Title: Glycine max LOC100787373 (Suppressor of forked domain-containing protein)

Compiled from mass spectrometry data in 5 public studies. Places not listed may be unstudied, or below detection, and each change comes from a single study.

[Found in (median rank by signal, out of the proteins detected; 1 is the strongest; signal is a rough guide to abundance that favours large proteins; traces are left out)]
* root; rank 1500 of 5500 (1 study)
* leaf; rank 2000 of 7200 (1 study)
* alternative protein food; rank 2000 of 4300 (1 study)
* radicle; rank 1700 of 3100 (1 study)
* seed; rank 2200 of 3500 (1 study)